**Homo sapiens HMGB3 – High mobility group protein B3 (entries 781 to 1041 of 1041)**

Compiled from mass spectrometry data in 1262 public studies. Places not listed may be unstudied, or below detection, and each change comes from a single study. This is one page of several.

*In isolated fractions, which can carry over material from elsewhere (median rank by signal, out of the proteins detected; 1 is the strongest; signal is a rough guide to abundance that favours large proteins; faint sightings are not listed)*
lung cancer cell lines, culture medium  rank 920 of 4100 (1 study)
MDA-MB-468 cells, culture medium  rank 720 of 2400 (1 study)
neuroblastoma xenograft, plasma membrane  rank 1000 of 4400 (1 study)
retina, RIPA buffer extract  rank 1100 of 4600 (1 study)
HUVEC, culture medium  rank 910 of 3100 (1 study)
induced pluripotent stem cells, mitochondria-enriched membranes  rank 940 of 3300 (1 study)
pancreatic cancer cell lines, culture medium  rank 1100 of 4100 (1 study)
engineered vascular tissue, soluble extract  rank 1600 of 8100 (1 study)
colorectal cancer organoids, culture medium  rank 1100 of 3700 (1 study)
foreskin fibroblasts, cytoplasm  rank 1400 of 5900 (1 study)
cancer-associated fibroblasts, culture medium  rank 1200 of 4100 (1 study)
bronchial epithelial cells, mucus  rank 1100 of 4000 (1 study)
A549 cells, late endosomes (Homo sapiens with Influenza A virus)  rank 1600 of 7200 (1 study)
RPE1 cells, chromatin  rank 1300 of 4600 (1 study)
IMR-90 cells, soluble fraction  rank 1600 of 7100 (1 study)
SH-SY5Y cells, plasma membrane  rank 1300 of 4600 (1 study)
engineered vascular tissue, ECM-enriched extract (guanidine)  rank 1900 of 7800 (1 study)
A549 cells, early endosomes (Homo sapiens with Influenza A virus)  rank 2100 of 7400 (1 study)

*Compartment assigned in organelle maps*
chromatin  U2OS cells, THP-1 cells, CFBE41o- cells, A549 cells
nucleus  NCI-H1568 cells, NCI-H1975 cells, NCI-H2009 cells, U2OS cells, HEK293 cells, iNeurons, HCT116 cells

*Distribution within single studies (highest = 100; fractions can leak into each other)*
HCC1954 cells 100, MCF7 cells 89, HCC1187 cells 79, LCC2 cells 71, down to HCC1937 cells 39
SUM149PT cells 100, MCF7 cells 83, BT-20 cells 58, HCC38 cells 54, down to HCC1419 cells 40
Kupffer cells 100, liver sinusoidal endothelial cells 83, hepatocytes 60, hepatic stellate cells 7
embryoid bodies 100, induced pluripotent stem cells 93, foreskin fibroblasts 31
induced pluripotent stem cells 100, HT-29 cells 71, RKO cells 50
embryoid bodies 100, embryonic stem cells 89, foreskin fibroblasts 36
embryoid bodies 100, embryonic stem cells 84, foreskin fibroblasts 38
Caki-1 cells 100, ECRF24 cells 68, A-498 cells 67, Caki-2 cells 61, down to ACHN cells 27
SIG-M5 cells 100, PL-21 cells 74, NB4 cells 72, OCI-AML2 cells 67, down to ME-1 cells 6
RPMI-7951 cells 100, G-361 cells 53, SK-MEL-1 cells 51, A375 cells 39, down to SH-4 cells 25
COR-L24 cells 100, KYSE-270 cells 92, TT cells 65, SU.86.86 cells 40
2102Ep cells 100, embryonic stem cells 95
induced pluripotent stem cells 100, HUVEC 38, iPSC-derived endothelial cells 29
HEK293T cells 100, Jurkat cells 64, SK-N-AS cells 48, CAL-33 cells 46
HEK293T cells 100, U2OS cells 53, HCT116 cells 52, RPE1 cells 49
SNU-387 cells 100, PH5CH hepatocytes 87, HuH-1 cells 77, SNU-182 cells 74, down to PLC/PRF/5 cells 21
MCF7 cells 100, LPS141 cells 59, SK-MEL-147 cells 49, K562 cells 43, down to BLM cells 26
SW1990 cells 100, PANC-1 cells 54, MIA PaCa-2 cells 23, AsPC-1 cells 22, down to Panc 10.05 cells 8
A549 cells 100, MCF7 cells 39, HEK293 cells 33, Jurkat cells 33, down to K562 cells 4
SNU-387 cells 100, PH5CM-LTb1 cells 100, PH5CH-LTm cells 96, PH5CH cells 87, down to PLC/PRF/5 cells 21
NCI-H1437 cells culture medium 100, NCI-H23 cells culture medium 46, NCI-H1975 cells culture medium 18
astrocytes membranes 100, GIN31 cells membranes 64, GIN8 cells membranes 49, GIN28 cells membranes 31
PANC-1 cells 100, PANC-1 and stellate cell co-culture 67, pancreatic stellate cells 3
PANC-1 cells 100, PANC-1 and stellate cell co-culture 91, pancreatic stellate cells 2
NIH:OVCAR-3 cells 100, IGROV1 cells 66, OVSAHO cells 64, SK-OV-3 cells 54, down to KURAMOCHI cells 18
fractions of neural stem cells: nucleus 100, whole 35, cytosol 21
T47D cells mitochondria 100, MDA-MB-231 cells mitochondria 72, MCF-12F cells mitochondria 38
NOMO-1 cells 100, MOLM-16 cells 60, K562 cells 37
fractions of HEK293T cells: microsomes 100, whole 30, REEP5-positive ER membrane vesicles 28
fractions of MDA-MB-231 cells: large extracellular vesicles 100, small extracellular vesicles 59, motile vesicles 18, blebbisomes 18

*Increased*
human 22Rv1 prostate cancer cells vs human RWPE-1 benign prostate epithelial cells | 22Rv1 prostate cancer cells vs benign RWPE-1 cells, both in MEM | 1.6× (n=3)
primary human brain astrocytes cultured from healthy cortical tissue | SARS-CoV-2 infection vs mock | 1.4× (n=3)
primary human brain astrocytes cultured from healthy cortical tissue | HIV-1 and SARS-CoV-2 co-infection vs mock | 1.6× (n=3)
primary B cells isolated from human peripheral blood and cultured | EBV infection (7 days) vs uninfected | 2.9× (n=3)
primary B cells isolated from human peripheral blood and cultured | EBV infection (14 days) vs uninfected | 3.4× (n=3)
primary B cells isolated from human peripheral blood and cultured | EBV infection (28 days) vs uninfected | 4× (n=3)
human Calu-3 cells | SARS-CoV-2 infection (24 h) vs mock | 1.6× (n=3)
extracellular vesicles isolated from the interstitium of human colon tissue | colon tumour vs non-tumour mucosa | 6.4× (n=10)
colon tissue from colorectal cancer patients | colorectal cancer tumor vs adjacent normal tissue | 1.8× (n=45)
colorectal adenocarcinoma tissue of colorectal cancer patients vs colonic mucosa of colorectal cancer patients | colorectal adenocarcinoma vs matched benign colonic mucosa | 2.3× (n=15)
esophageal biopsies from people | active eosinophilic esophagitis vs controls without active disease | 2.2× (n=15)
esophageal biopsies from humans | Barrett's esophagus vs normal esophagus | 1.9× (n=5)
microdissected parenchymal regions of pancreas from pancreatic ductal adenocarcinoma patients | neoplastic parenchyma vs histologically healthy acinar parenchyma | 3.3× (n=9)
human HCT116 colorectal cancer cells | CSC-enriched spheroids in serum-free 3D culture vs adherent parental cells in serum-containing medium | 1.6× (n=3)
human HEK293 cells | MRPS31 knockout vs wild type | 1.9× (n=4)
hepatic progenitor cells (day 9 of differentiation) derived from human embryonic stem cells | HNF4A DNA-binding domain deletion vs wild type, at day 9 | 1.9× (n=4)
human HL-60 cells | ATRA (10 µM, 72 h) vs no ATRA, wild type | 1.7× (n=2)
human imBMEP-A immortalized bone marrow erythroid progenitor cells | day 7 vs day 0 of differentiation | 1.7× (n=8)
human induced pluripotent stem cells 201B7 vs human dermal fibroblasts HDF1388 in culture | iPSC 201B7 vs parental dermal fibroblasts | 10× (n=3)
liver tissue of hepatocellular carcinoma patients | hepatocellular carcinoma tumor vs matched adjacent non-tumor tissue | 7.7× (n=8)
lung tissue of non-small cell lung cancer patients | lung tumor vs normal tumor-adjacent tissue | 2.9× (n=25)
early-stage non-small cell lung cancer tumours | large cell neuroendocrine carcinoma vs adenocarcinoma | 1.6× (n=10)
human MCF-7 breast cancer cells FACS-sorted from 3D spheroids | co-culture with neural progenitor cells vs spheroids alone | 1.7× (n=4)
human MCF7 breast cancer cells | long-term estrogen-deprived (LTED) vs parental, both serum-starved and unstimulated | 4.5× (n=3)
human MCF7 breast cancer cells | tamoxifen-resistant (TAMR) vs parental, both serum-starved and unstimulated | 2.8× (n=3)
human MCF7 breast cancer cells | long-term estrogen-deprived (LTED) cells in their own estrogen-free medium vs parental cells in normal medium | 3.9× (n=3)
human MCF7 breast cancer cells | tamoxifen-resistant (TAMR) cells with 4-hydroxytamoxifen vs parental cells in normal medium | 2.2× (n=3)
human MCF7 breast cancer cells | long-term estrogen deprivation vs parental regular medium | 4.1× (n=3)
human MDA-MB-231 triple-negative breast cancer cells | radioresistant vs parental (radiosensitive) | 1.8× (n=3)
human MM1.S multiple myeloma cells | dexamethasone vs solvent control | 1.5× (n=4)
monocyte-derived myeloid cells from healthy human blood donors | CAF-induced MDSC vs immature dendritic cells | 1.7× (n=3)
formalin-fixed paraffin-embedded pancreas tissue from people | acinar cell carcinoma vs normal | 2.4× (n=9)
formalin-fixed paraffin-embedded pancreas tissue from people | pancreatoblastoma vs normal | 4.9× (n=9)
human PaTu-8902 pancreatic cancer cells | 5 uM brequinar (7 days) vs DMSO | 1.4× (n=3)
single human PC3 prostate cancer cells | cisplatin-induced drug-resistant cells vs parental | 2.7× (n=72)
laser-microdissected cells from formalin-fixed prostate tissue of a patient with signet ring cell carcinoma | signet ring carcinoma cells vs non-cancerous epithelial cells | 3.2× (n=3)
primary proximal tubular epithelial cells cultured from human kidney | hypoxia (1% O2, 24 h) vs normoxia (20% O2, 24 h) | 1.6× (n=3)
human induced pluripotent stem cell-derived retinal pigment epithelium monolayers | 48 h after enzymatic dissociation vs undissociated monolayer | 1.5× (n=3)
full-thickness skin biopsies from leg wounds of healthy older adults | 7 days after wounding vs 1 day after wounding | 1.5× (n=14)
human U-2 OS osteosarcoma cells | 32 °C vs 37 °C in non-silencing control cells | 1.6× (n=4)
urothelial bladder cancer tissue from patients | stage T2-T3 grade 3 vs stage Ta grade 1 tumours | 8.5× (n=6)
uterine fibroid tissue from women undergoing surgery vs uterine myometrium tissue from women undergoing surgery for uterine fibroids | fibroid vs myometrium | 1.7× (n=39)

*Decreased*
human 1BR3-hTERT immortalized fibroblasts | 6 Gy irradiation (48 h) vs untreated, in PBRM1 knockout cells | 1.6× (n=2)
human A549 lung adenocarcinoma cells | bleomycin (60 ug/mL, 72 h) vs DMSO control | 1.8× (n=5)
human A549 lung carcinoma cells | cisplatin vs dimethylformamide vehicle | 1.7× (n=5)
human ASC/TERT1 adipose-derived mesenchymal stem cells carrying an empty vector | osteogenic induction for 14 days vs growth medium (day 0), mock control cells | 2.1× (n=3)
primary B cells isolated from human peripheral blood and cultured | EBV infection (2 days) vs uninfected | 1.4× (n=3)
10-week cortical organoids differentiated from human induced pluripotent stem cells vs human induced pluripotent stem cells (UCLiOO017-A-1 line) | cortical organoids (IDMA medium) vs undifferentiated iPSCs | 2.9× (n=3)
10-week cortical organoids differentiated from human induced pluripotent stem cells vs human induced pluripotent stem cells (UCLiOO017-A-1 line) | cortical organoids (BrainPhys medium) vs undifferentiated iPSCs | 9.5× (n=3)
adipocytes differentiated in culture from stromal vascular fraction cells of human subcutaneous adipose tissue | rosiglitazone vs solvent control | 1.5× (n=7)
human gingival fibroblasts cultured in vitro | HSV-1 infection 48 h vs 0 h | 1.6× (n=3)
human gingival fibroblasts cultured in vitro | HSV-1 infection 72 h vs 0 h | 1.6× (n=3)
human HAP1 cells | USP18 knockout vs wild type, both treated with IFN | 1.6× (n=3)
human HCC827 lung adenocarcinoma cells | gefitinib-resistant HCC827/GR vs parental HCC827 | 3.4× (n=3)
human HCT116 colorectal cancer cells | BRG1 knockout after 8 months vs early time point | 1.4× (n=2)
human HEK293 cells | ATP5F1B knockout vs wild type | 1.6× (n=3)
human HEK293T cells | chronic heat stress 39 °C for 4 days vs 37 °C, wild type | 1.8× (n=3)
human HEK293T cells | chronic heat stress 39 °C for 4 days vs 37 °C, Hsp90α knockout | 1.9× (n=3)
human HEK293T cells | 15 µM BI8626 (24 h) vs DMSO vehicle | 1.7× (n=4)
human HEK293T cells | MG132 vs DMSO in complete medium | 1.6× (n=4)
human HEK293T cells | MG132 vs DMSO in cysteine-free medium | 2.2× (n=4)
lysosomes purified from human HEK293T cells | LYSET knockout vs wild type | 2× (n=3)
human induced pluripotent stem cells undergoing hepatogenic differentiation | day 12 of hepatogenic differentiation vs day 0 undifferentiated | 4.8× (n=4)
human induced pluripotent stem cells undergoing hepatogenic differentiation | day 12 of HC3X differentiation vs day 0 undifferentiated | 6.8× (n=4)
human induced pluripotent stem cells undergoing hepatogenic differentiation | day 20 of HC3X differentiation vs day 0 undifferentiated | 12× (n=4)
human HT-1080 cells | PSTK knockout vs wild type | 1.7× (n=5)
human HT-1080 cells | PSTK knockout vs wild type, both treated with BSO | 1.8× (n=5)
human HT-29 colorectal adenocarcinoma cells | 25 µM mitragynine (24 h) vs DMSO vehicle | 1.7× (n=5)
human HT-29 colorectal adenocarcinoma cells | 50 µM mitragynine (24 h) vs DMSO vehicle | 1.9× (n=5)
human hTERT RPE-1 retinal pigment epithelial cells | ionizing radiation-induced senescence vs proliferating cells | 4× (n=4)
human Huh7 hepatoma cells | MERS-CoV infection (24 h) vs mock | 1.5× (n=3)
human Huh7 hepatoma cells | SARS-CoV infection (48 h) vs mock | 1.4× (n=3)
NP-40-soluble fraction of human IMR90 lung fibroblasts | replicative senescent vs proliferative | 1.7× (n=4)
NP-40-soluble fraction of human IMR90 lung fibroblasts | replicative senescent vs proliferative, both ATP-supplemented | 2.2× (n=4)
total lysate of human IMR90 lung fibroblasts | replicative senescent vs proliferative | 1.7× (n=4)
proliferative early-passage human IMR90 lung fibroblasts | Inflachromene (5 days) vs untreated | 3× (n=3)
proliferative early-passage human IMR90 lung fibroblasts | serum starvation (0.01% FBS, 1 day) vs complete medium | 2× (n=3)
induced hepatocytes differentiated from human iPSCs in culture vs human induced pluripotent stem cells | induced hepatocytes vs iPSCs, both control | 3.4× (n=5)
human hiPSC-derived Ngn2-induced neurons vs human hiPSCs | Ngn2-induced neurons (18 days) vs hiPSCs | 3.4× (n=2)
H9 human embryonic stem cells differentiating into induced neurons by NGN2 induction | day 2 vs day 0 of neuronal differentiation | 1.5× (n=2)
H9 human embryonic stem cells differentiating into induced neurons by NGN2 induction | day 4 vs day 0 of neuronal differentiation | 1.7× (n=2)
H9 human embryonic stem cells differentiating into induced neurons by NGN2 induction | day 6 vs day 0 of neuronal differentiation | 1.8× (n=2)
H9 human embryonic stem cells differentiating into induced neurons by NGN2 induction | day 12 vs day 0 of neuronal differentiation | 1.5× (n=2)
human iPSC-derived NGN2-induced glial-free excitatory neurons (igNeurons) differentiated from iPSCs | 9 days of differentiation vs undifferentiated iPSCs | 2.5× (n=3)
human iPSC-derived NGN2-induced glial-free excitatory neurons (igNeurons) differentiated from iPSCs | day 40 neurons vs undifferentiated iPSCs | 8.1× (n=3)
human iPSC-derived cells carrying doxycycline-inducible NGN2, cultured feeder-free | day 7 of neuronal induction vs undifferentiated iPSCs | 1.7× (n=3)
human iPSC-derived cells carrying doxycycline-inducible NGN2, cultured feeder-free | day 14 of neuronal induction vs undifferentiated iPSCs | 2× (n=3)
decellularized extracellular matrix deposited by iPSC-derived cardiac fibroblasts | pro-fibrotic conditions (no bFGF, higher seeding density) vs control (bFGF) | 2.5× (n=3)
human iPSC-derived cardiomyocytes | day 60 vs day 5 of maturation, wild type | 3.2× (n=3)
human iPSC-derived cardiomyocytes | day 60 vs day 5 of maturation, cTnC D65A mutant | 3.7× (n=3)
human iPSC-derived endothelial cells vs human induced pluripotent stem cells | iPSC-derived endothelial cells (day 21) vs undifferentiated iPSCs | 3.4× (n=3)
human induced pluripotent stem cells differentiated into keratinocytes in culture | day 17 of differentiation vs day 0 | 1.9× (n=5)
human KOLF2.1J iPSCs differentiated into neurons in culture | day 14 of neuronal differentiation vs undifferentiated iPSCs | 1.7× (n=5)
human KOLF2.1J iPSCs differentiated into neurons in culture | day 21 of neuronal differentiation vs undifferentiated iPSCs | 1.7× (n=5)
human NGN3-inducible iPSC-derived neurons (NGN3m line) differentiated in culture | day 5 vs day 0 of doxycycline-induced NGN3 differentiation | 2.4× (n=3)
human NGN3-inducible iPSC-derived neurons (NGN3m line) differentiated in culture | day 5 vs day 3 of doxycycline-induced NGN3 differentiation | 2.4× (n=3)
human Ff-I01 iPSCs differentiated into hepatocyte-like cells in 2D culture | day 7 of differentiation vs day 0 iPSCs | 1.5× (n=3)
human Ff-I01 iPSCs differentiated into hepatocyte-like cells in 2D culture | day 9 of differentiation vs day 0 iPSCs | 1.6× (n=3)
human Ff-I01 iPSCs differentiated into hepatocyte-like cells in 2D culture | day 11 of differentiation vs day 0 iPSCs | 1.4× (n=3)
human Ff-I01 iPSCs differentiated into hepatocyte-like cells in 2D culture | day 13 of differentiation vs day 0 iPSCs | 2.7× (n=3); this study has 2 more such comparisons
human jejunal enteroids derived from adult stem cells | apical-out suspension culture vs Matrigel culture, both in differentiation medium for 6 days | 2.9× (n=4)
human K029A melanoma cells | chronic BRAF-inhibitor resistant vs parental, both DMSO-treated | 1.5× (n=3)
human K562 chronic myeloid leukemia cells and their imatinib-resistant derivative ImR | imatinib-resistant ImR vs parental K562, both drug-free | 2.1× (n=4)
immortalized human KM155C25 skeletal muscle satellite cells | differentiation day 3 (72 h) vs proliferating myoblasts (day -1) | 1.4× (n=3)
immortalized human KM155C25 skeletal muscle satellite cells | differentiation day 4 (96 h) vs proliferating myoblasts (day -1) | 1.7× (n=3)
airway cells laser-microdissected from human lung tissue sections | fibrotic honeycomb airways vs non-fibrotic control airways | 1.7× (n=6)
early-stage non-small cell lung cancer tumours | squamous cell carcinoma vs adenocarcinoma | 1.3× (n=32)
monocyte-derived myeloid cells from healthy human blood donors vs monocytes from healthy human blood donors | M1 macrophages vs monocytes | 2.8× (n=3)
monocyte-derived myeloid cells from healthy human blood donors vs monocytes from healthy human blood donors | M2 macrophages vs monocytes | 3.1× (n=3)
MM134 human lobular carcinoma cell xenograft tumours grown intraductally in mouse mammary glands | ovariectomy with vehicle vs intact mice with vehicle | 1.9× (n=5)
human MDA-MB-231 breast cancer cells | palbociclib (7 days) vs DMSO, in serum-containing medium | 2.3× (n=2)
human MDA-MB-231 breast cancer cells | palbociclib (7 days) vs DMSO, serum-free medium for the last 24 h | 2.6× (n=3)
serum-free culture medium of human MDA-MB-231 breast cancer cells | palbociclib (7 days) vs DMSO | 1.6× (n=3)
human MDA-MB-231 breast cancer cells vs human MCF-10A breast epithelial cells | MDA-MB-231 triple-negative breast cancer cells vs non-tumorigenic MCF-10A cells | 1.9× (n=9)
CD14+ monocytes purified from human peripheral blood and cultured 4 h in RPMI with 5% FCS | LPS (100 ng/ml, 4 h) vs unstimulated | 2× (n=5)
primary human myotubes differentiated in culture from skeletal muscle myoblasts in serum-free medium | day 10 vs day 1 of differentiation, without IGF1 | 2.4× (n=4)
primary human myotubes differentiated in culture from skeletal muscle myoblasts in serum-free medium | day 10 vs day 1 of differentiation, with IGF1 | 2.2× (n=4)
human neuroblastoma cells | CREB knockdown vs control | 3.5× (n=3)
pancreatic cells differentiated in vitro from human embryonic stem cell line HUES8 | day 59 duct-like organoids vs day 13 pancreatic progenitors | 2× (n=3)
human RC-K8 lymphoma cell clones | ZNF217 knockout vs wild type | 2.1× (n=4)
human ReNcell neural stem cells differentiated into neurons | day 18 vs day 0 of neuronal induction, 3D culture | 2.7× (n=2)
human RPE1 cells arrested in G1 with palbociclib | palbociclib 6 days vs 2 days | 1.9× (n=3)
human RPE1 cells arrested in G1 with palbociclib | palbociclib alone (enlarged) vs palbociclib plus Torin1 for 6 days | 2× (n=3)
human RPE1 cells arrested in G1 with palbociclib | enlarged cells vs contact-inhibited cells, both in palbociclib for 6 days | 1.5× (n=3)
human SH-SY5Y neuroblastoma cells | retinoic acid in 10% FBS for 6 days vs undifferentiated | 2.4× (n=3)
human SH-SY5Y neuroblastoma cells | retinoic acid then retinoic acid plus TPA in 10% FBS for 6 days vs undifferentiated | 2× (n=3)
human SH-SY5Y neuroblastoma cells | retinoic acid in 3% FBS for 6 days vs undifferentiated | 1.6× (n=3)
human SH-SY5Y neuroblastoma cells | differentiation for 10 days vs undifferentiated, wild type | 2.6× (n=3)
intact dorsal forebrain-enriched telencephalic organoids grown from human H9 embryonic stem cells | day 90 vs day 60 | 1.5× (n=3)
culture supernatant of human THP-1 cells | TNF plus cycloheximide (24 h) vs before treatment | 2.7× (n=4)
human UM-Chor1 chordoma cells expressing Cas9 | TBXT-inhibiting DARPin D4 vs control DARPin E3_5, both with non-targeting sgRNA | 1.8× (n=3)
human UM-Chor1 chordoma cells expressing Cas9 | TBXT-inhibiting DARPin D4 vs control DARPin E3_5, both with IGFBP3 knockout | 1.8× (n=3)
human WI-38 fibroblast cells | aging vs control | 4.4×

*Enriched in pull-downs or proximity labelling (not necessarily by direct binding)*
RIME pull-downs from human 42D enzalutamide-resistant prostate cancer cells | ARNTL pull-down vs IgG, enzalutamide-resistant 42D cells | 3.1× (n=4)
BioID streptavidin pull-downs of BirA*-ARGLU1 from human Flp-In T-REx 293 cells vs streptavidin pull-downs of BirA* control from human Flp-In T-REx 293 cells | BirA*-ARGLU1 pull-down vs BirA* alone, both vehicle-treated | quantified only in ARGLU1 vehicle (n=2)
biotinylated DNA pull-downs from nuclear extracts of human glioblastoma stem cells | IQGAP3 promoter region 1 DNA pull-down vs control pull-down | 6.1× (n=2)
biotinylated DNA pull-downs from nuclear extracts of human glioblastoma stem cells | IQGAP3 promoter region 2 DNA pull-down vs control pull-down | 7.8× (n=2)
GFP-Trap pull-downs from the cytosolic fraction of human Hap1 cells | STG-p62 pull-down vs p62 knockout pull-down | 2.3× (n=3)
GFP-Trap pull-downs from the membranous fraction of human Hap1 cells | STG-p62 pull-down vs p62 knockout pull-down | 4.6× (n=3)
anti-HA pull-downs from formaldehyde-crosslinked human HAP1 cells | SRBD1-HA pull-down vs parental cells without HA tag | 2× (n=4)
nascent DNA iPOND pull-downs from human HCT116 cells | EdU-biotin nascent DNA pull-down vs no biotin-azide control | quantified only in untreated (n=3)
APEX proximity-labelling streptavidin pull-downs from human HEK293 cells expressing mu-opioid receptor | EYA4-APEX vs cytosolic APEX | 11× (n=3)
streptavidin pull-downs from human HEK293 cells | EHMT2-BirA*Flag pull-down vs BirA*Flag alone | 16× (n=3)
anti-GFP pull-downs from human HEK293 cells | GFP-NRBP1 pull-down vs wild-type cells (no GFP), untreated | 2.1× (n=5, technical repeats)
pull-downs with recombinant AMP-Rlig1 from lysates of human HEK293 Rlig1-knockout cells vs pull-downs with beads alone from lysates of human HEK293 Rlig1-knockout cells | AMP-Rlig1 pull-down vs bead control, unstressed cells | quantified only in AMP-Rlig1 (n=3)
pull-downs with recombinant K57A-Rlig1 from lysates of human HEK293 Rlig1-knockout cells vs pull-downs with beads alone from lysates of human HEK293 Rlig1-knockout cells | K57A-Rlig1 pull-down vs bead control, unstressed cells | quantified only in K57A-Rlig1 (n=3)
pull-downs with recombinant K57A-Rlig1 from lysates of human HEK293 Rlig1-knockout cells vs pull-downs with beads alone from lysates of human HEK293 Rlig1-knockout cells | K57A-Rlig1 pull-down vs bead control, menadione-treated cells | 34× (n=3)
anti-GFP chromatin pull-downs from human HEK293T cells with doxycycline-induced GFP-tagged protein | ZBTB7A-GFP pull-down vs GFP alone | quantified only in ZBTB7A-GFP (n=2)
streptavidin-bead pull-downs from human HEK293T cell lysate | nucleosome pull-down vs empty beads | 100× (n=3)
streptavidin-bead pull-downs from human HEK293T cell lysate | chromatosome (unmodified H1.2) pull-down vs empty beads | 63× (n=3)
lysates of interferon-treated, differentiated HBV-replicating HepG2H1.3 cells, pulled down with streptavidin beads | double-stranded DNA oligomer 033 pull-down vs beads only | quantified only in dsDNA 033 (n=4)
affinity purifications from immortalized normal human astrocytes | GOPC-ROS1 pull-down vs empty vector pull-down | 2.4× (n=3)
RIME pull-downs from human LNCaP prostate cancer cells | ARNTL pull-down vs IgG, cells in FBS | 2.6× (n=4)
RIME pull-downs from human LNCaP prostate cancer cells | ARNTL pull-down vs IgG, cells treated with enzalutamide for 48 h | 2.6× (n=4)
RIME pull-downs from human MCF-7 cells | TRIM24 pull-down vs IgG | 4× (n=4)
RIME pull-downs from human MCF-7 cells | ERα pull-down vs IgG, both DMSO-treated | 2.1× (n=4)
RIME pull-downs from human MCF-7 cells | ERα pull-down vs IgG, both dTRIM24-treated | 2.5× (n=4)
RIME pull-downs from human MCF7 cells | anti-ER pull-down vs rabbit IgG, both DMSO-treated | 2.7× (n=4)
RIME pull-downs from human MCF7 cells | anti-ER pull-down vs rabbit IgG, both Nutlin-treated | 2.2× (n=4)
anti-EVI1 immunoprecipitates from nuclear lysates of human MUTZ3 cells vs IgG control immunoprecipitates from nuclear lysates of human MUTZ3 cells | EVI1 IP vs IgG IP, in 4x PLASS control cells | quantified only in EVI1 IP PLASS (n=3)
streptavidin pull-downs of BioID fusions from human NCI-H660 cells | FOXA2-BioID vs GFP-BioID | quantified only in FOXA2 bait (n=3)
streptavidin pull-downs from human embryonic stem cell-derived ventricular cardiomyocytes | ZNF436-TurboID pull-down vs GFP control pull-down, both with biotin | quantified only in ZNF436 bait (n=2)

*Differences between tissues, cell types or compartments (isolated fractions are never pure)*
Homo sapiens | embryonal carcinoma cells vs foreskin fibroblasts | quantified only in EC cells (n=3)
Homo sapiens A549 cells | late vs early endosomes, infected without amphotericin B | 1.5× higher (n=3)
Homo sapiens | blood outgrowth endothelial cells vs umbilical vein endothelial cells, both untreated | 2.2× lower (n=3)
archival FFPE triple-negative breast cancer tissue, laser-microdissected cellular neighborhoods | immune-enriched vs tumor-enriched cellular neighborhood | 2.1× lower (n=4)
Homo sapiens | CD8+ T cells vs B cells | 2.5× higher (n=4)
Homo sapiens cultured cells | nucleus vs cytoplasm in mock-infected cells | 3.4× lower (n=4)
Homo sapiens | cultured fibroblasts vs cultured keratinocytes | 1.6× higher (n=5)
Homo sapiens | embryonic stem cells vs foreskin fibroblasts | quantified only in hESCs (n=3)
laser-capture microdissected formalin-fixed lung tissue from humans | epithelium overlying fibroblastic foci vs IPF alveoli | 3× higher (n=11)
laser-microdissected epithelial cells from human fallopian tube lesions and high-grade serous carcinoma | FOXJ1-positive vs FOXJ1-negative epithelium | 2× lower (n=25)
Homo sapiens | fibroblasts vs embryonic stem cells | 1.9× lower (n=3)
Homo sapiens | fibroblasts vs iPSCs | 2.9× lower (n=3)
Homo sapiens | foreskin fibroblasts vs H9 embryonic stem cells | 2.4× lower (n=3)
Homo sapiens | foreskin fibroblasts vs HS980 embryonic stem cells | 2.2× lower (n=3)
Homo sapiens foreskin fibroblasts | nuclear vs cytoplasmic fraction, mock-infected | 2× lower (n=3)
human HEK293T cells expressing cleavable epitope-tagged REEP5 | microsomes vs cell lysate | 3.2× higher (n=3)
Homo sapiens | hepatic stellate cells vs hepatocytes | 7.4× lower (n=3)
Homo sapiens | HepG2 cells vs PH5CH hepatocytes | 1.5× lower (n=3)
Homo sapiens | HT-29 cells vs iPSCs | 1.4× lower (n=3)
Homo sapiens | Huh-7 Lunet hepatoma cells vs HEK293 cells | 1.9× lower (n=4)
Homo sapiens | HUVECs vs iPSCs | 2.6× lower (n=3)
Homo sapiens | hiPS cells vs HEK293 cells, both carrying inducible KRAB-dCas9 | 2.8× higher (n=3)
Homo sapiens iPSC-derived cortical neurons | neurites vs somata, wild-type ZNF804A | 1.8× lower (n=5)
Homo sapiens | KURAMOCHI vs OVSAHO cells | 3.5× lower (n=6)
Homo sapiens | KURAMOCHI vs NIHOVCAR3 cells | 5.5× lower (n=6)
Homo sapiens | KURAMOCHI vs CAOV3 cells | 2.2× lower (n=6)
sorted cells of the IDH1-mutant astrocytoma-derived line LGG275 after growth factor withdrawal | CD44-negative GLAST-negative oligodendrocyte-like cells vs CD44-positive GLAST-positive astrocyte-like cells | 2.8× higher (n=3)
extracellular vesicles from human MDA-MB-231 breast cancer cells | MoVes vs small EVs | 3.1× lower (n=3)
human neural stem cells | nucleus vs whole cell input | 2.7× higher (n=4)
human neural stem cells | nucleus vs cytosol | 4.5× higher (n=4)
Homo sapiens | hSYN1::dTomato+ neurons vs SOX2::EGFP+ progenitors at day 40 | 1.7× higher (n=3)
Homo sapiens | islets vs exocrine tissue, non-pregnant | 1.5× higher (n=6)
Homo sapiens | PC3 vs 22RV1 cells, both vehicle controls in full medium | 1.6× lower (n=2)
Homo sapiens | RKO cells vs iPSCs | 1.9× lower (n=3)
Homo sapiens | SCC-25 cells vs HSC-6 cells | 1.5× higher (n=3)
Homo sapiens | skull vs pelvis | 2× lower (n=15)
human SW480 colorectal cancer cells | small extracellular vesicles vs cell lysate | quantified only in SW480 lysate (n=3)
human SW480 colorectal cancer cells | small membrane-bound remnants vs cell lysate | quantified only in SW480 lysate (n=3)
human SW620 colorectal cancer cells | small membrane-bound remnants vs cell lysate | quantified only in SW620 lysate (n=3)

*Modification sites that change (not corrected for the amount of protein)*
K125 acetylation (O15347): human HAP1 cells | HDAC3 knockout with catalytically inactive HDAC3 vs wild type | 1.4× lower (n=3)
K139 acetylation (O15347): human HAP1 cells | HDAC3 knockout with catalytically inactive HDAC3 vs wild type | 1.7× lower (n=3)
K145 acetylation (O15347): human HAP1 cells | HDAC3 knockout with catalytically inactive HDAC3 vs wild type | 1.3× lower (n=3)
K155 acetylation (O15347): human HAP1 cells | HDAC3 knockout with catalytically inactive HDAC3 vs wild type | 1.6× lower (n=3)
K161 acetylation (O15347): human HAP1 cells | HDAC3 knockout with catalytically inactive HDAC3 vs wild type | 1.7× lower (n=3)
K165 acetylation (O15347): human HAP1 cells | MS-275 (3 µM, 24 h) vs untreated | 1.3× lower (n=3)
K165 acetylation (O15347): human HAP1 cells | HDAC3 knockout with catalytically inactive HDAC3 vs wild type | 1.6× lower (n=3)
K65 acetylation (O15347): human HAP1 cells | HDAC3 knockout with catalytically inactive HDAC3 vs wild type | 1.7× lower (n=3)
S98 phosphorylation (O15347): human MCF7 breast cancer cells | long-term estrogen-deprived (LTED) vs parental, both serum-starved and unstimulated | 15× higher (n=3)
S98 phosphorylation (O15347): human MCF7 breast cancer cells | tamoxifen-resistant (TAMR) vs parental, both serum-starved and unstimulated | 9.9× higher (n=3)